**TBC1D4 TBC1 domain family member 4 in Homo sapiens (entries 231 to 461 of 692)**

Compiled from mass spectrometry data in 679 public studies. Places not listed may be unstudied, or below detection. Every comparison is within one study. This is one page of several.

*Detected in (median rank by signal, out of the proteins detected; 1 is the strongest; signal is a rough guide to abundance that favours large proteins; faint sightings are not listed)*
MDA-MB-468 cells — no. 2800 of 6200 (4 studies, 2200 to 3600)
iPSC-derived astrocytes — no. 3000 of 6900 (2 studies, 2900 to 3200)
Merkel cell carcinoma xenograft tumor (Homo sapiens with Mus musculus) — no. 3800 of 11000 (1 study)
QBI-293 cells — no. 3000 of 7000 (1 study)
H441 cells — no. 3200 of 7700 (2 studies, 2800 to 3600)
iPSC-derived cardiomyocytes — no. 2900 of 6300 (4 studies, 1400 to 3900)
hippocampus — no. 2700 of 5300 (1 study)
dermal fibroblasts — no. 2900 of 6100 (4 studies, 1700 to 3700)
blastocyst — no. 2800 of 5800 (1 study)
melanoma — no. 3200 of 7400 (2 studies, 2000 to 4300)
H9 embryonic stem cells — no. 2500 of 4600 (1 study)
A375 cells — no. 2900 of 6100 (11 studies, middle half 2100 to 3300)
T cells — no. 2500 of 4400 (1 study)
motor cortex — no. 2000 of 3000 (1 study)
liver — no. 3100 of 7000 (3 studies, 2400 to 4300)
liver metastasis — no. 3100 of 7000 (1 study)
A549-ACE2 cells — no. 2800 of 5700 (2 studies, 1700 to 3900)
skin — no. 2600 of 4800 (3 studies, 2500 to 3500)
HFFF-TERT fibroblasts — no. 3100 of 6900 (2 studies, 2600 to 3700)
SD-1 cells — no. 2800 of 5700 (1 study)
MCF10A cells — no. 3200 of 7200 (5 studies, 2500 to 4200)
Jurkat cells — no. 3100 of 6700 (12 studies, middle half 2200 to 3400)
cholangiocytes — no. 3300 of 7500 (1 study)
K562 cells — no. 3200 of 6900 (11 studies, middle half 2300 to 3700)
A549 cells (Homo sapiens with Severe acute respiratory syndrome coronavirus 2) — no. 3000 of 6000 (2 studies, 2900 to 3000)
skeletal muscle myotubes — no. 2200 of 3300 (1 study)
MDA-MB-231-LM2 cells — no. 2900 of 5600 (1 study)
U-87 MG cells — no. 3300 of 7400 (3 studies, 1700 to 3400)
subcutaneous adipose tissue — no. 2700 of 4800 (2 studies, 1400 to 3900)
temporal cortex — no. 2700 of 4800 (2 studies, 2400 to 2900)
midbrain organoids — no. 3100 of 6300 (1 study)
HFFF-TERT fibroblasts (Homo sapiens with Vaccinia virus) — no. 3200 of 6900 (2 studies, 2800 to 3700)
LP-1 cells — no. 3500 of 8100 (1 study)
cancer-associated fibroblasts — no. 3100 of 6400 (1 study)
jejunal enteroids — no. 3200 of 6700 (1 study)
RPE1 cells — no. 2600 of 4600 (3 studies, 1900 to 2800)
iPSC-derived myoblasts — no. 3000 of 5700 (1 study)
EGI-1 cells — no. 3000 of 5800 (1 study)
entorhinal cortex — no. 2700 of 4800 (1 study)
SK-HEP-1 cells — no. 2400 of 3600 (1 study)
A549 cells (Homo sapiens with Influenza A virus) — no. 3700 of 8600 (3 studies, 3100 to 4000)
iPSC-derived cardioids — no. 2700 of 4600 (1 study)
pancreatic cancer cell lines — no. 2300 of 3500 (1 study)
A549 cells — no. 3300 of 7100 (18 studies, middle half 3000 to 4100)
Panc 10.05 cells — no. 2900 of 5500 (1 study)
LPS141 cells — no. 3600 of 8200 (1 study)
HFFF-TERT fibroblasts (Homo sapiens with Human betaherpesvirus 5) — no. 3300 of 7000 (2 studies, 2700 to 3900)
A2780 cells — no. 3400 of 7300 (3 studies, 3000 to 3700)
renal proximal tubular epithelial cells — no. 3500 of 7500 (1 study)
MIA PaCa-2 cells — no. 3400 of 7400 (2 studies, 2900 to 4000)
perirhinal cortex — no. 2800 of 4900 (1 study)
iPSC-derived midbrain progenitor cells — no. 3300 of 6700 (1 study)
synovial fibroblasts — no. 3100 of 6000 (1 study)
prostate cancer cells — no. 4000 of 9600 (1 study)
T24 cells — no. 3500 of 7700 (2 studies, 2300 to 4800)
colorectal tumor — no. 2900 of 5100 (4 studies, 1600 to 4500)
MCF-7 cells — no. 3400 of 6900 (13 studies, middle half 3000 to 3500)
ERα-CALUX cells — no. 2800 of 4700 (1 study)
SH-SY5Y cells — no. 3600 of 8000 (10 studies, middle half 3000 to 4500)
HLE-B3 cells — no. 2800 of 4600 (1 study)
transplanted colon organoids — no. 2800 of 4700 (1 study)
pancreatic tumor — no. 3700 of 8200 (2 studies, 3500 to 3900)
SK-BR-3 cells — no. 3100 of 5700 (2 studies, 2500 to 3600)
22Rv1 cells — no. 3200 of 6000 (5 studies, 1900 to 4500)
microglia — no. 3500 of 7200 (1 study)
pelvis bone marrow — no. 3100 of 5500 (1 study)
iPSC-derived cardiomyocyte differentiation culture — no. 2700 of 4400 (1 study)
SK-N-BE(2)-C cells — no. 2900 of 4700 (1 study)
renal proximal tubular epithelial cells (Homo sapiens with BK polyomavirus) — no. 3600 of 7500 (1 study)
endothelial colony forming cells — no. 3800 of 8300 (1 study)
SNU-423 cells — no. 3400 of 6600 (1 study)
brain — no. 3000 of 5100 (2 studies, 1800 to 4200)
A549 cells (Homo sapiens with Simian adenovirus Y25 with Severe acute respiratory syndrome coronavirus 2) — no. 3400 of 6400 (1 study)
neural progenitor cells — no. 3700 of 7500 (2 studies, 3400 to 3900)
Huh7 cells (Homo sapiens with SARS coronavirus) — no. 3400 of 6500 (1 study)
iPSC-derived neuronal cells — no. 3700 of 7600 (1 study)
ChiPS4 cells — no. 2700 of 3900 (1 study)
BLM cells — no. 3800 of 7700 (1 study)
NCI-H1975 cells — no. 3800 of 7900 (1 study)
PANC-1 cells — no. 3800 of 7800 (1 study)
vertebra bone marrow — no. 3200 of 5400 (1 study)
HEK293A cells — no. 2900 of 4400 (1 study)
Hep3B2.1-7 cells — no. 3500 of 6600 (1 study)
N/TERT keratinocytes — no. 3000 of 4700 (1 study)
AML cells — no. 3300 of 5700 (1 study)
substantia nigra — no. 3100 of 5000 (2 studies, 2900 to 3400)
Huh7 xenograft tumor (Homo sapiens with Mus musculus) — no. 2900 of 4400 (1 study)
OKF6/TERT1 cells — no. 2800 of 4100 (1 study)
pancreatic cancer cells — no. 3700 of 7000 (2 studies, 3500 to 3900)
SK-MEL-2 cells — no. 4000 of 8000 (1 study)
SK-N-BE(2) cells (Homo sapiens with Human alphaherpesvirus 3) — no. 3300 of 5600 (1 study)
RD cells — no. 3900 of 7700 (2 studies, 2700 to 5100)
MNT-1 cells — no. 3400 of 5800 (2 studies, 2200 to 4600)
T47D cells — no. 3300 of 5600 (3 studies, 2100 to 3500)
gastric cancer cell lines — no. 3900 of 7500 (1 study)
GAMG cells — no. 3700 of 7000 (2 studies, 3400 to 4100)
glioblastoma cells — no. 4200 of 8700 (2 studies, 2900 to 5500)
ML-2 cells — no. 3400 of 5800 (1 study)
cerebral organoids — no. 3600 of 6500 (2 studies, 3600 to 3700)
bronchoalveolar lavage fluid — no. 3100 of 4600 (1 study)
organotypic epidermis — no. 3700 of 6700 (1 study)
lung — no. 4300 of 8800 (3 studies, 3000 to 5800)
SW620 cells — no. 3900 of 7300 (2 studies, 2900 to 5000)
DKFZ-BT40 cells — no. 3500 of 5600 (1 study)
coronary artery endothelial cells — no. 3200 of 4800 (1 study)
HPAC cells — no. 3600 of 6100 (1 study)
LNCaP cells — no. 3800 of 6600 (3 studies, 3400 to 3800)
KM12 cells — no. 3800 of 6700 (1 study)
colon mucosa — no. 3300 of 4900 (1 study)
LM3 cells — no. 3400 of 5300 (1 study)
HCCLM3 cells — no. 3600 of 5800 (1 study)
OPM-2 cells — no. 4200 of 8100 (1 study)
skin organoid epidermis — no. 3900 of 7100 (1 study)
induced neurons — no. 4200 of 8100 (2 studies, 4100 to 4400)
HAP1 cells — no. 4000 of 7100 (10 studies, middle half 3500 to 4200)
SK-N-BE(2) cells — no. 3500 of 5600 (1 study)
KYSE-270 cells — no. 4300 of 8300 (1 study)
head and neck squamous cell carcinoma tumor — no. 4500 of 9200 (1 study)
Calu-3 cells (Homo sapiens with Severe acute respiratory syndrome coronavirus 2) — no. 4100 of 7400 (3 studies, 1300 to 4300)
breast tumor — no. 3600 of 5800 (2 studies, 3000 to 4200)
metastatic pancreatic ductal adenocarcinoma tumor — no. 4000 of 7000 (1 study)
RPMI-8226 cells — no. 3800 of 6200 (2 studies, 2400 to 5100)
keratinocytes — no. 3400 of 4900 (1 study)
ES-2 cells — no. 3300 of 4800 (1 study)
fibroblasts (Homo sapiens with Human betaherpesvirus 5) — no. 4000 of 6900 (1 study)
intestinal organoid monolayers (Homo sapiens with microbial community) — no. 3900 of 6300 (1 study)
frontal cortex — no. 3500 of 5300 (2 studies, 2500 to 4600)
SUM159PT cells — no. 3900 of 6400 (3 studies, 3100 to 4600)
iPSC-derived neurons — no. 4300 of 7500 (4 studies, 2700 to 4700)
germinal vesicle oocytes — no. 3900 of 6000 (1 study)
A549 cells (Homo sapiens with Human adenovirus C serotype 5) — no. 3700 of 5600 (1 study)
MOLM-13 cells — no. 4000 of 6600 (2 studies, 2400 to 5700)
SK-MEL-147 cells — no. 4500 of 8000 (1 study)
hepatic stellate cells — no. 4100 of 6400 (1 study)
medulloblastoma — no. 4300 of 7200 (1 study)
NCI-H292 cells — no. 3900 of 6000 (1 study)
DAOY cells — no. 4300 of 7000 (1 study)
AC16 cells — no. 4100 of 6500 (2 studies)
A549-hACE2 cells (Homo sapiens with Severe acute respiratory syndrome coronavirus 2) — no. 4200 of 6700 (1 study)
valve interstitial cells — no. 4500 of 7600 (1 study)
ARPE-19 cells — no. 4700 of 8300 (1 study)
A549-hACE2 cells — no. 4200 of 6700 (1 study)
iPSC-derived cardiac cells — no. 4300 of 6800 (1 study)
HUVEC-CS cells — no. 4100 of 5900 (1 study)
NB4 cells — no. 4100 of 6000 (1 study)
RCC4 cells — no. 4300 of 6300 (1 study)
iPSC-derived retinal pigment epithelium — no. 4700 of 7600 (1 study)
pericytes — no. 4400 of 6500 (1 study)
SU.86.86 cells — no. 4900 of 7900 (1 study)
pericytes (Homo sapiens with Human immunodeficiency virus 1 with Severe acute respiratory syndrome coronavirus 2) — no. 4500 of 6500 (1 study)
TT cells — no. 5100 of 8100 (1 study)
pancreatic neuroendocrine neoplasm — no. 4800 of 7000 (1 study)
LS1034 cells — no. 5200 of 7900 (1 study)
T-ALL cells — no. 5100 of 7500 (1 study)
BT-20 cells — no. 5400 of 8100 (1 study)

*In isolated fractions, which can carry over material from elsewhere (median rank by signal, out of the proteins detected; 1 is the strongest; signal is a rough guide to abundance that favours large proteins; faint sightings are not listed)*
virions (Zaire ebolavirus with Homo sapiens) — no. 340 of 3300 (1 study)
Huh7 cells, cytoplasm — no. 660 of 5700 (1 study)
MDA-MB-231 cells, sheddome supernatant — no. 530 of 2100 (1 study)
fibroblasts, cytosol — no. 980 of 6100 (1 study)
seminal plasma, extracellular vesicles — no. 630 of 2200 (1 study)
fibroblasts, cytosol (Homo sapiens with Murine respirovirus) — no. 1100 of 5900 (1 study)
cerebral cortex, microvessels — no. 1200 of 6100 (1 study)
BLaER1 cells, chromatin — no. 1200 of 4800 (1 study)
HEK293F cells, cytoplasm — no. 1300 of 5700 (1 study)
HEK293 cells, soluble fraction — no. 1200 of 4300 (1 study)
angular gyrus, sarkosyl-insoluble fraction — no. 2000 of 7500 (1 study)

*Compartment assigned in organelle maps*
cytosol — NCI-H1568 cells, SGBS adipocytes, SGBS preadipocytes, A549 cells

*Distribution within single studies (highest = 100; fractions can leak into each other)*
pleura cancer cell lines 100, large intestine cancer cell lines 83, haematopoietic and lymphoid cancer cell lines 78, autonomic ganglia cancer cell lines 76, down to biliary tract cancer cell lines 29
HCC1569 cells 100, BT-549 cells 95, HCC70 cells 84, SK-BR-3 cells 72, down to MCF7 cells 53
HCC1143 cells 100, HCC1419 cells 87, CAL-51 cells 83, BT-20 cells 71, down to MCF7 cells 50
liver sinusoidal endothelial cells 100, hepatic stellate cells 13, Kupffer cells 11, hepatocytes 3
induced pluripotent stem cells 100, embryoid bodies 79, foreskin fibroblasts 54
KG-1 cells 100, SET-2 cells 68, KG-1a cells 64, Kasumi-1 cells 55, down to EOL-1 cells 1
SH-4 cells 100, SK-MEL-1 cells 33, A375 cells 15, G-361 cells 10, down to SK-MEL-3 cells 3
NALM-16 cells 100, Kasumi-2 cells 72, HAL-01 cells 67, Kasumi-10 cells 65, down to DND-41 cells 14
KYSE-270 cells 100, TT cells 66, SU.86.86 cells 61, COR-L24 cells 14
HEK293T cells 100, SK-N-AS cells 44, Jurkat cells 32, CAL-33 cells 14
HepG2 cells 100, SNU-387 cells 55, SNU-182 cells 33, Huh7 cells 28, down to HuH-6 cells 4
Jurkat cells 100, LPS141 cells 82, NCI-H1975 cells 71, BLM cells 69, down to NCI-H2030 cells 15
AsPC-1 cells 100, SW1990 cells 59, Panc 10.05 cells 48, HPAC cells 33, down to MIA PaCa-2 cells 22
HepG2 cells 100, SNU-387 cells 55, SNU-182 cells 33, Huh7 cells 28, down to Huh-6 cells 4
fractions of neural stem cells: cytosol 100, whole 86, nucleus 41
fractions of HEK293T cells: whole 100, microsomes 64, REEP5-positive ER membrane vesicles 40

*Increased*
dBET6-resistant vs parental [human A1847 ovarian cancer cells]: 1.5× (n=4)
thalidomide-degrader-resistant vs parental [human A1847 ovarian cancer cells]: 2× (n=4)
RTCB knockout vs non-targeting control, both pre-treated with interferon alpha [human A549 lung adenocarcinoma cells pre-treated with interferon alpha]: quantified only in RTCB KO (n=4)
TGS1 knockdown vs control shRNA [human acute myeloid leukaemia cells]: 2.2× (n=3)
Alzheimer's disease vs age-matched controls [angular gyrus of human brain, sarkosyl-insoluble fraction]: 3.3× (n=44)
EBV infection (4 days) vs uninfected [primary B cells isolated from human peripheral blood and cultured]: 1.8× (n=3)
EBV infection (7 days) vs uninfected [primary B cells isolated from human peripheral blood and cultured]: 2.9× (n=3)
EBV infection (14 days) vs uninfected [primary B cells isolated from human peripheral blood and cultured]: 4.7× (n=3)
EBV infection (28 days) vs uninfected [primary B cells isolated from human peripheral blood and cultured]: 5.3× (n=3)
BT-549 triple-negative breast cancer cells vs non-tumorigenic MCF-10A cells [human BT-549 breast cancer cells vs human MCF-10A breast epithelial cells]: 2.5× (n=9)
3D culture vs 2D culture [human C3A hepatocellular carcinoma cells]: 1.9× (n=3)
colorectal cancer tumor vs adjacent normal tissue [colon tissue from colorectal cancer patients]: 1.9× (n=45)
rosiglitazone vs solvent control [adipocytes differentiated in culture from stromal vascular fraction cells of human subcutaneous adipose tissue]: 4× (n=7)
BRG1 knockout after 8 months vs early time point [human HCT116 colorectal cancer cells]: 1.3× (n=2)
25 µM mitragynine (24 h) vs DMSO vehicle [human HT-29 colorectal adenocarcinoma cells]: 2.2× (n=5)
JC polyomavirus infection (day 21) vs mock infection [small extracellular vesicles from the supernatant of human iPSC-derived astrocytes]: quantified only in JCPyV D21 (n=4)
day 60 vs day 5 of maturation, wild type [human iPSC-derived cardiomyocytes]: 11× (n=3)
day 60 vs day 5 of maturation, cTnC D65A mutant [human iPSC-derived cardiomyocytes]: 2.3× (n=3)
imatinib-resistant ImR vs parental K562, both drug-free [human K562 chronic myeloid leukemia cells and their imatinib-resistant derivative ImR]: 1.5× (n=4)
day 34 vs day 22 of differentiation [kidney organoids differentiated from human induced pluripotent stem cells]: 2.1× (n=3)
10 nM R1881 vs ethanol vehicle [human LNCaP cells grown in charcoal-stripped serum medium]: 3.3× (n=3)
STARD7 shRNA knockdown vs control shRNA [human MCF7 breast cancer cells]: 1.7× (n=3)
palbociclib (7 days) vs DMSO, in serum-containing medium [human MDA-MB-231 breast cancer cells]: 1.3× (n=2)
palbociclib (7 days) vs DMSO, serum-free medium for the last 24 h [human MDA-MB-231 breast cancer cells]: 1.4× (n=3)
palbociclib (7 days) vs DMSO [serum-free culture medium of human MDA-MB-231 breast cancer cells]: 1.7× (n=3)
MDA-MB-231 triple-negative breast cancer cells vs non-tumorigenic MCF-10A cells [human MDA-MB-231 breast cancer cells vs human MCF-10A breast epithelial cells]: 2.6× (n=9)
hydroxychloroquine vs water control [human MIA PaCa-2 pancreatic cancer cells]: quantified only in HCQ (n=3)
IGF1 supplementation vs none, day 7 of differentiation [primary human myotubes differentiated in culture from skeletal muscle myoblasts in serum-free medium]: 5.6× (n=4)
EZH2 inhibitor vs DMSO [human OCI-Ly18 diffuse large B cell lymphoma cells]: 1.6× (n=4)
radioresistant OE33R vs parental radiosensitive OE33P [human OE33 oesophageal adenocarcinoma cells]: 1.6× (n=4)
signet ring carcinoma cells vs non-cancerous epithelial cells [laser-microdissected cells from formalin-fixed prostate tissue of a patient with signet ring cell carcinoma]: 1.8× (n=3)
enlarged cells vs contact-inhibited cells, both in palbociclib for 6 days [human RPE1 cells arrested in G1 with palbociclib]: 1.5× (n=3)
differentiation for 10 days vs undifferentiated, wild type [human SH-SY5Y neuroblastoma cells]: 1.7× (n=3)
2 days after wounding vs 1 day after wounding [full-thickness skin biopsies from leg wounds of healthy older adults]: 1.6× (n=14)
chronic vs acute stimulation at day 6 [in vitro stimulated primary human T cells]: 3.2× (n=3)
doxycycline-induced EWSR1-FLI1 knockdown vs untreated [human TC-32 Ewing sarcoma cells with doxycycline-inducible EWSR1-FLI1 shRNA]: 1.7× (n=3)

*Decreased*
CR-1-31-B (10 nM, 36 h) vs DMSO [human A375 melanoma cells]: 1.8× (n=4)
BRAF-inhibitor-resistant A375R vs parental A375, both DMSO-treated [BRAF-inhibitor-resistant human A375R melanoma cells selected with PLX4032 vs human A375 melanoma cells]: 1.6× (n=4)
dexamethasone (1 µM, 48 h) vs untreated [human A549 lung adenocarcinoma cells]: 2× (n=4)
triple-negative breast tumor vs matched adjacent non-tumor tissue [surgically resected breast tissue from patients with triple-negative breast cancer]: 1.9× (n=9)
SARS-CoV infection vs mock, both vehicle-treated [primary normal human bronchial epithelial cells (NHBE) grown in culture]: 1.6× (n=6)
development group (neonates and infants) vs children and adults [brain microvessels isolated from post-mortem human cortex]: 2.1× (n=10)
cortical organoids (IDMA medium) vs undifferentiated iPSCs [10-week cortical organoids differentiated from human induced pluripotent stem cells vs human induced pluripotent stem cells (UCLiOO017-A-1 line)]: 24× (n=3)
embryoid body differentiation vs undifferentiated stem cells [embryoid bodies differentiated from human HS980 embryonic stem cells vs human HS980 embryonic stem cells]: 1.5× (n=3)
toxic epidermal necrolysis vs healthy skin [pan-cytokeratin-positive keratinocytes laser-microdissected from FFPE skin biopsies of people]: 1.7× (n=5)
late basophilic stage vs proerythroblast/early basophilic stage [FACS-sorted erythroid cells from in vitro differentiation of human CD34+ hematopoietic stem and progenitor cells]: 1.7× (n=4)
polychromatophilic stage vs late basophilic stage [FACS-sorted erythroid cells from in vitro differentiation of human CD34+ hematopoietic stem and progenitor cells]: 2.6× (n=4)
YRDC knockdown vs control knockdown, both in high threonine medium [human GSC456 glioblastoma stem cells]: 1.3× (n=4)